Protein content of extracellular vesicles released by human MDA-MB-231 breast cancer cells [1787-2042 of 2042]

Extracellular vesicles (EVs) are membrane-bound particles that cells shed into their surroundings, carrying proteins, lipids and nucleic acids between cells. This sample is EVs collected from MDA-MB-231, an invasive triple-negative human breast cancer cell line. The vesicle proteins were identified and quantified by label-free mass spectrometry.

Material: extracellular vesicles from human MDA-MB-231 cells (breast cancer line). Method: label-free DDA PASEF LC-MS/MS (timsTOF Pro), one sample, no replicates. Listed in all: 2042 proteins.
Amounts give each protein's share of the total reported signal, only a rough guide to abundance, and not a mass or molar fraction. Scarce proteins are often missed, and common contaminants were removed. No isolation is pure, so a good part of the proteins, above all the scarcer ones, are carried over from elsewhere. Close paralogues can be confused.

| Rank | Gene | Share (ppm) | Usual location |
| --- | --- | --- | --- |
| 1787 | INF2 | 39 | cytoplasm and perinuclear region |
| 1788 | ERLIN1 | 39 | endoplasmic reticulum |
| 1789 | DRG1 | 39 | nucleus and cytoplasm |
| 1790 | TTC1 | 39 |  |
| 1791 | ROR1 | 38 | membrane and cell projection |
| 1792 | RPL13A | 38 | cytoplasm |
| 1793 | ITGAL | 38 | cell membrane |
| 1794 | ITPA | 38 | cytoplasm |
| 1795 | CA2 | 37 | cytoplasm and cell membrane |
| 1796 | LRBA | 37 | cell membrane and endoplasmic reticulum |
| 1797 | PRPF19 | 37 | nucleus and nucleoplasm |
| 1798 | VAMP2 | 37 | cytoplasmic vesicle and secretory vesicle |
| 1799 | NAP1L4 | 36 | nucleus and cytoplasm |
| 1800 | SAMM50 | 36 | mitochondrion and cytoplasm |
| 1801 | CRYZ | 36 | cytoplasm |
| 1802 | QSOX2 | 36 | membrane and secreted |
| 1803 | TRMT112 | 36 | nucleus and nucleoplasm |
| 1804 | NSDHL | 35 | endoplasmic reticulum and lipid droplet |
| 1805 | DNAJB11 | 35 | endoplasmic reticulum |
| 1806 | ARHGAP29 | 35 |  |
| 1807 | AGK | 35 | mitochondrion |
| 1808 | UBE2C | 35 |  |
| 1809 | SEC63 | 34 | endoplasmic reticulum |
| 1810 | SDHB | 34 | mitochondrion |
| 1811 | SLC25A13 | 34 | mitochondrion |
| 1812 | CUL3 | 34 | nucleus and Golgi |
| 1813 | APEX1 | 34 | nucleus and nucleolus |
| 1814 | GALNT3 | 34 | Golgi |
| 1815 | CTSC | 34 | lysosome |
| 1816 | SRGAP2 | 34 | cell membrane and cell projection |
| 1817 | MINK1 | 34 | cytoplasm and postsynaptic density |
| 1818 | MYL9 | 33 | cytoplasm and cytoskeleton |
| 1819 | VPS4A | 33 | late endosome membrane and midbody |
| 1820 | HDAC2 | 33 | nucleus and cytoplasm |
| 1821 | TSFM | 33 | mitochondrion |
| 1822 | CD36 | 33 | cell membrane and membrane raft |
| 1823 | B4GAT1 | 33 | Golgi |
| 1824 | UBAP2L | 33 | nucleus and chromosome |
| 1825 | PIP5K1A | 33 | cell membrane and cytoplasm |
| 1826 | ETFB | 32 | mitochondrion |
| 1827 | RFC3 | 32 | nucleus |
| 1828 | RPS6KA1 | 32 | nucleus and cytoplasm |
| 1829 | PTPRCAP | 32 | membrane |
| 1830 | TRIP13 | 32 |  |
| 1831 | PPP2R5D | 32 | cytoplasm and nucleus |
| 1832 | PGRMC1 | 31 | microsome membrane and smooth endoplasmic reticulum membrane |
| 1833 | DNAJC7 | 31 | cytoplasm and nucleus |
| 1834 | HDGF | 31 | nucleus and cytoplasm |
| 1835 | TNPO3 | 31 | nucleus and cytoplasm |
| 1836 | RPS6 | 31 | cytoplasm and nucleus |
| 1837 | PSMD4 | 31 |  |
| 1838 | STRN3 | 31 | cytoplasm and membrane |
| 1839 | SMARCD2 | 31 | nucleus |
| 1840 | ARID1A | 31 | nucleus |
| 1841 | HNRNPH2 | 31 | nucleus and nucleoplasm |
| 1842 | ALDH3A2 | 31 | microsome membrane and endoplasmic reticulum |
| 1843 | UBE2O | 31 | cytoplasm and nucleus |
| 1844 | MAPK3 | 31 | cytoplasm and nucleus |
| 1845 | SEC61B | 31 | endoplasmic reticulum |
| 1846 | LLGL1 | 31 | early endosome membrane and Golgi |
| 1847 | TIAL1 | 30 | nucleus and cytoplasm |
| 1848 | G3BP2 | 30 | cytoplasm and stress granule |
| 1849 | SMARCC2 | 30 | nucleus |
| 1850 | CLASP1 | 30 | cytoplasm and cytoskeleton |
| 1851 | SNX6 | 30 | early endosome and early endosome membrane |
| 1852 | ACOT9 | 29 | mitochondrion |
| 1853 | CRABP2 | 29 | cytoplasm and endoplasmic reticulum |
| 1854 | AIP | 29 | cytoplasm |
| 1855 | DDX20 | 29 | cytoplasm and nucleus |
| 1856 | NOTCH2 | 29 | cell membrane and nucleus |
| 1857 | ANTXR2 | 29 | cell membrane and endoplasmic reticulum |
| 1858 | CSNK1A1L | 29 | cytoplasm |
| 1859 | SLC2A3 | 29 | cell membrane and perikaryon |
| 1860 | CAMK2D | 29 | cell membrane and sarcolemma |
| 1861 | CAMK2A | 29 | synapse and postsynaptic density |
| 1862 | RBM8A | 29 | nucleus and cytoplasm |
| 1863 | PELP1 | 28 | nucleus and nucleolus |
| 1864 | ATP6V1E2 | 28 |  |
| 1865 | PI4K2A | 28 | Golgi and membrane raft |
| 1866 | MKI67 | 28 | chromosome and nucleus |
| 1867 | ITGB5 | 28 | cell membrane |
| 1868 | SDF4 | 28 | Golgi and cytoplasm |
| 1869 | RAP1GDS1 | 27 | cytoplasm and cytosol |
| 1870 | RPS6KA3 | 27 | nucleus and cytoplasm |
| 1871 | FXR2 | 27 | cytoplasm and cytoplasmic ribonucleoprotein granule |
| 1872 | DSG3 | 27 | cell membrane and cell junction |
| 1873 | RAE1 | 27 | cytoplasm and nucleus |
| 1874 | SH3GL2 | 27 | cytoplasm and membrane |
| 1875 | MRC1 | 27 | endosome membrane and cell membrane |
| 1876 | MTX2 | 27 | mitochondrion |
| 1877 | MYO5A | 26 |  |
| 1878 | AKR7A2 | 26 | mitochondrion and Golgi |
| 1879 | PPME1 | 26 |  |
| 1880 | PPA2 | 26 | mitochondrion |
| 1881 | NEK7 | 26 | nucleus and cytoplasm |
| 1882 | NENF | 26 | secreted and extracellular space |
| 1883 | EEF1A2 | 26 | endoplasmic reticulum |
| 1884 | MAGOHB | 26 | nucleus |
| 1885 | MAGOH | 26 | nucleus and cytoplasm |
| 1886 | NRDC | 26 | mitochondrion and cell projection |
| 1887 | TSPAN4 | 26 | cell membrane |
| 1888 | MYH4 | 25 | cytoplasm and myofibril |
| 1889 | ZW10 | 25 | cytoplasm and endoplasmic reticulum |
| 1890 | CAMK2B | 25 | cytoplasm and cytoskeleton |
| 1891 | CAMK2G | 25 | sarcoplasmic reticulum membrane |
| 1892 | PLAT | 25 | secreted and extracellular space |
| 1893 | COPS7B | 25 | cytoplasm and nucleus |
| 1894 | SHCBP1 | 25 | midbody and cytoplasm |
| 1895 | LRRC8C | 25 | cell membrane and endoplasmic reticulum |
| 1896 | BRI3BP | 25 | mitochondrion |
| 1897 | WDR44 | 25 | cytoplasm and cytosol |
| 1898 | BCAR1 | 24 | cell junction and focal adhesion |
| 1899 | SARNP | 24 | nucleus |
| 1900 | CFL2 | 24 | nucleus and cytoplasm |
| 1901 | SPTBN2 | 24 | cytoplasm and cytoskeleton |
| 1902 | RAB11FIP5 | 24 | cytoplasm and recycling endosome membrane |
| 1903 | ELP1 | 24 | cytoplasm and nucleus |
| 1904 | OSBP | 24 | cytoplasm and cytosol |
| 1905 | SNRNP40 | 24 | nucleus |
| 1906 | H6PD | 24 | endoplasmic reticulum |
| 1907 | GALNT1 | 24 | Golgi and secreted |
| 1908 | CCAR1 | 24 | cytoplasm and perinuclear region |
| 1909 | DCP1A | 24 | cytoplasm and p-body |
| 1910 | TOM1L1 | 24 | Golgi and endosome membrane |
| 1911 | KIFBP | 24 | cytoplasm and cytoskeleton |
| 1912 | CLNS1A | 23 | cytoplasm and cytosol |
| 1913 | IGF1R | 23 | cell membrane |
| 1914 | RIPOR1 | 23 | cytoplasm and Golgi |
| 1915 | PROC | 23 | secreted and Golgi |
| 1916 | S100A4 | 23 | secreted and nucleus |
| 1917 | PRKCD | 23 | cytoplasm and perinuclear region |
| 1918 | DLD | 23 | mitochondrion and nucleus |
| 1919 | NUP37 | 22 | chromosome and centromere |
| 1920 | EPHB3 | 22 | cell membrane and cell projection |
| 1921 | EPHB4 | 22 | cell membrane |
| 1922 | EPB41L1 | 22 | cytoplasm and cytoskeleton |
| 1923 | DNAJC3 | 22 | endoplasmic reticulum |
| 1924 | MAP1B | 22 | cytoplasm and cytoskeleton |
| 1925 | MAP1S | 22 | nucleus and cytoplasm |
| 1926 | MRPS31 | 22 | mitochondrion |
| 1927 | VPS37C | 22 | late endosome membrane |
| 1928 | PIP4K2B | 22 | endoplasmic reticulum and cell membrane |
| 1929 | RBMXL2 | 22 | nucleus |
| 1930 | PALLD | 22 | cytoplasm and cytoskeleton |
| 1931 | PYCR1 | 22 | mitochondrion |
| 1932 | CTNNA2 | 21 | cell membrane and cytoplasm |
| 1933 | ACE | 21 | cell membrane and cytoplasm |
| 1934 | EXOSC10 | 21 | cytoplasm and nucleus |
| 1935 | TRAPPC3 | 21 | Golgi and endoplasmic reticulum |
| 1936 | KCTD14 | 21 |  |
| 1937 | MTA3 | 21 | nucleus and cytoplasm |
| 1938 | COPG2 | 21 | cytoplasm and cytosol |
| 1939 | PLEKHO2 | 21 |  |
| 1940 | STK4 | 21 | cytoplasm and nucleus |
| 1941 | STK3 | 21 | cytoplasm and nucleus |
| 1942 | EEF1A1 | 21 | cytoplasm and nucleus |
| 1943 | ATP6AP2 | 21 | endoplasmic reticulum and lysosome |
| 1944 | HRG | 20 | secreted |
| 1945 | C12orf57 | 20 | cytoplasm |
| 1946 | PRRC1 | 20 | Golgi and cytoplasm |
| 1947 | MYO1E | 20 | cytoplasm and cytoskeleton |
| 1948 | CYRIA | 20 | membrane |
| 1949 | PLAUR | 20 | cell membrane and cell projection |
| 1950 | AKR1C3 | 20 | cytoplasm |
| 1951 | GSS | 20 |  |
| 1952 | USP15 | 20 | cytoplasm and nucleus |
| 1953 | IQGAP3 | 19 |  |
| 1954 | GAPVD1 | 19 | membrane and endosome |
| 1955 | AIDA | 19 |  |
| 1956 | NXF1 | 19 | nucleus and nucleoplasm |
| 1957 | VPS45 | 19 | Golgi and endosome membrane |
| 1958 | SMS | 19 |  |
| 1959 | DAAM1 | 19 | cytoplasm and cytoskeleton |
| 1960 | CHMP5 | 19 | cytoplasm and cytosol |
| 1961 | ACSL1 | 19 | mitochondrion and peroxisome |
| 1962 | NUP98 | 19 | nucleus and nuclear pore complex |
| 1963 | GPC1 | 19 | cell membrane and endosome |
| 1964 | EXOC8 | 18 | cytoplasm and perinuclear region |
| 1965 | CLU | 18 | secreted and cytoplasm |
| 1966 | ROCK1 | 18 | cytoplasm and cytoskeleton |
| 1967 | GAK | 18 | cytoplasm and perinuclear region |
| 1968 | ANP32A | 18 | nucleus and cytoplasm |
| 1969 | CHMP6 | 18 | endomembrane system and endosome membrane |
| 1970 | SRSF3 | 18 | nucleus and cytoplasm |
| 1971 | PITPNA | 17 | cytoplasm and nucleus |
| 1972 | NUP160 | 17 | nucleus and nuclear pore complex |
| 1973 | C1S | 17 | secreted and cell surface |
| 1974 | RGPD4 | 17 |  |
| 1975 | RGPD3 | 17 |  |
| 1976 | JPT1 | 17 | nucleus and cytoplasm |
| 1977 | FIBP | 17 | nucleus and endomembrane system |
| 1978 | ARPC5L | 17 | cytoplasm and cytoskeleton |
| 1979 | CCM2 | 17 | cytoplasm |
| 1980 | SF3A2 | 17 | nucleus |
| 1981 | KPNA3 | 17 | cytoplasm and nucleus |
| 1982 | UCHL5 | 17 | cytoplasm and nucleus |
| 1983 | MAP4K4 | 16 | cytoplasm |
| 1984 | SERPINB8 | 16 | cytoplasm |
| 1985 | SRGAP1 | 16 |  |
| 1986 | TOR1AIP1 | 16 | nucleus |
| 1987 | CAP2 | 16 | cell membrane |
| 1988 | GSPT2 | 16 | cytoplasm |
| 1989 | ACACB | 16 | mitochondrion |
| 1990 | SLC26A2 | 16 | cell membrane and apical cell membrane |
| 1991 | AFDN | 15 | cell junction and adherens junction |
| 1992 | HDGFL2 | 15 | nucleus and cytoplasm |
| 1993 | EXOC1 | 15 | midbody and midbody ring |
| 1994 | GABARAPL2 | 15 | cytoplasmic vesicle and autophagosome |
| 1995 | PLXNA4 | 15 | cell membrane |
| 1996 | MEMO1 | 15 |  |
| 1997 | GPC6 | 15 | cell membrane and secreted |
| 1998 | ERLIN2 | 15 | endoplasmic reticulum |
| 1999 | PON2 | 15 | membrane |
| 2000 | BTK | 14 | cytoplasm and cell membrane |
| 2001 | AP1S1 | 14 | Golgi and cytoplasmic vesicle membrane |
| 2002 | SLC35E1 | 14 | membrane |
| 2003 | SRC | 14 | cell membrane and mitochondrion |
| 2004 | PLCB3 | 14 | cytoplasm and membrane |
| 2005 | SAE1 | 14 | nucleus |
| 2006 | AAMP | 13 | cell membrane and cytoplasm |
| 2007 | NPLOC4 | 13 | cytoplasm and cytosol |
| 2008 | ATAD3A | 13 | mitochondrion |
| 2009 | DHCR7 | 13 | endoplasmic reticulum |
| 2010 | CLPTM1 | 13 | membrane |
| 2011 | TK1 | 13 | cytoplasm |
| 2012 | NCEH1 | 13 | cell membrane and microsome |
| 2013 | NIT2 | 12 | cytoplasm |
| 2014 | NUCB1 | 12 | Golgi and cytoplasm |
| 2015 | PDE5A | 12 |  |
| 2016 | ADGRL2 | 12 | postsynaptic cell membrane |
| 2017 | VPS13C | 12 | mitochondrion and lipid droplet |
| 2018 | KCTD3 | 11 | cell membrane |
| 2019 | EPPK1 | 11 | cytoplasm and cytoskeleton |
| 2020 | UBR5 | 11 | nucleus and cytoplasm |
| 2021 | IMPDH1 | 11 | cytoplasm and nucleus |
| 2022 | PPP1CA | 10 | cytoplasm and nucleus |
| 2023 | PSEN1 | 10 | endoplasmic reticulum and Golgi |
| 2024 | PDCD5 | 10 |  |
| 2025 | ANKFY1 | 10 | cytoplasm and endosome membrane |
| 2026 | CSNK1G3 | 10 | cytoplasm |
| 2027 | ARL8A | 10 | late endosome membrane and lysosome |
| 2028 | EXOC3 | 10 | cytoplasm and perinuclear region |
| 2029 | DDX18 | 9.6 | nucleus and nucleolus |
| 2030 | HIP1R | 9.6 | cytoplasm and perinuclear region |
| 2031 | PPP1CB | 9.4 | cytoplasm and nucleus |
| 2032 | MGST1 | 9.4 | endoplasmic reticulum and mitochondrion |
| 2033 | KLC2 | 9.3 | cytoplasm and cytoskeleton |
| 2034 | SLC12A4 | 9.2 | cell membrane |
| 2035 | NES | 9 |  |
| 2036 | UBE2Z | 8.8 | cytoplasm and nucleus |
| 2037 | TRIOBP | 8.7 | nucleus and cytoplasm |
| 2038 | SEH1L | 8.7 | chromosome and centromere |
| 2039 | ALDOB | 8.4 | cytoplasm and cytosol |
| 2040 | MAGED2 | 8.4 |  |
| 2041 | IDI1 | 8.3 | peroxisome |
| 2042 | CSNK1G1 | 8.3 | cytoplasm |